Metabolites in urine from lung cancer patients more than twelve weeks before death (HILIC LC-MS, positive mode)

Adults with advanced lung cancer in hospitals and hospices provided random urine samples, later dated relative to death. This page describes samples from patients who lived more than twelve weeks after collection, analysed by hydrophilic interaction chromatography with positive-mode electrospray.

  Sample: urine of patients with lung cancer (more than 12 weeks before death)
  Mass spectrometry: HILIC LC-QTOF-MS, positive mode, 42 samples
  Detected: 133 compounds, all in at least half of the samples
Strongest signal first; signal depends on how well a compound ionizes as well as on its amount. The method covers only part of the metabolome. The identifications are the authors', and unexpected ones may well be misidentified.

metabolite,detected_in
Creatinine,42/42
Histidine,42/42
1-Methylhistidine,42/42
Betaine,42/42
Uric acid,42/42
Carnitine,42/42
Phenylalanine,42/42
1-Methyladenosine,42/42
Pyroglutamic acid,42/42
Creatine,42/42
"N6,N6,N6-Trimethyllysine",42/42
Glutamine,40/42
Taurine,42/42
N-Acetylneuraminic acid,42/42
Trehalose,42/42
Homoserine,42/42
Sucrose,42/42
Paraxanthine,42/42
Ribose,40/42
Cystine,42/42
S-Adenosylmethionine,42/42
Tyramine,42/42
Hypoxanthine,42/42
Lysine,42/42
4-Guanidinobutanoic acid,42/42
Guanidinosuccinic acid,42/42
Asparagine,42/42
Glutamic acid,42/42
Pantothenic acid,42/42
Tyrosine,42/42
Tryptophan,42/42
N-Methylglutamic acid,42/42
Arginine,42/42
cAMP,42/42
Guanidoacetic acid,42/42
Serine,40/42
3-Carboxypropyl trimethylammonium,42/42
Serotonin,42/42
Cystathionine,42/42
4-Hydroxyproline,42/42
2-Aminoisobutyric acid,35/42
Kynurenic acid,42/42
Aniline,42/42
Xanthine,42/42
Melibiose,42/42
5-Hydroxytryptophan,42/42
Isoleucine,42/42
Glucosamine,42/42
S-Adenosylhomocysteine,40/42
Sarcosine,42/42
Anserine,42/42
Tryptamine,42/42
Histamine,42/42
Citrulline,40/42
Riboflavin,42/42
Biotin,42/42
S-Carboxymethyl-L-cysteine,42/42
Aspartic acid,42/42
Pipecolic acid,42/42
Hydroxylysine,42/42
Methionine,42/42
Ornithine,42/42
Acetyllysine,37/42
Stachyose,42/42
Cellobiose,42/42
Cytosine,42/42
5'-Methylthioadenosine,42/42
Phosphoenolpyruvic acid,42/42
Adenosine,39/42
Kynurenine,42/42
Caffeine,42/42
3-Methoxytyramine,42/42
Epinephrine,42/42
Adenine,42/42
Xanthurenic acid,42/42
Nicotinamide,35/42
Glucosaminic acid,42/42
cGMP,40/42
Carnosine,42/42
Xanthosine,42/42
Glycocholic acid,42/42
Biliverdin,42/42
N-Acetylasparagine,42/42
N-Methylhistamine,42/42
DOPA,42/42
N-Acetylglutamic acid,42/42
Guanine,42/42
AMP,42/42
Nitrotyrosine,42/42
Deoxyadenosine,42/42
N-Acetyltryptophan,42/42
3-Methyladenine,42/42
Hypotaurine,42/42
2-Aminophenol,42/42
MG 18:1,42/42
Glutathione,42/42
Pyridoxamine,42/42
Cysteic acid,42/42
Arabinose,42/42
UMP,42/42
CAR 12:0,38/42
Rosmarinic acid,42/42
Guanosine,42/42
Diaminopimelic acid,35/42
Homocystine,42/42
Galactose 1-phosphate,42/42
6-Hydroxynicotinic acid,42/42
Raffinose,42/42
Inosine,42/42
Methionine sulfoximine,42/42
Melatonin,42/42
O-Succinylhomoserine,42/42
NAD+,42/42
Pterin,42/42
Quinoline,42/42
Thiamine monophosphate,42/42
Cortisone,42/42
dAMP,42/42
Corticosterone,42/42
Methyl indole-3-acetate,42/42
delta-Valerolactone,42/42
Folic acid,42/42
Mannose 6-phosphate,42/42
Hippuric acid,41/42
"2',3'-Cyclic CMP",42/42
Retinoic acid,42/42
Fructose 6-phosphate,42/42
N6-Isopentenyladenine,42/42
3-(2-Hydroxyphenyl)propionic acid,40/42
Deoxycholic acid,42/42
Pimelic acid,41/42
Indole-3-acetamide,36/42
Indole-3-acetic acid,33/42

Creatinine, the main urinary product of muscle creatine turnover, dominates the signal, followed by histidine, 1-methylhistidine and betaine. 1-Methylhistidine largely reflects meat intake. Paraxanthine, the main caffeine metabolite, shows dietary caffeine.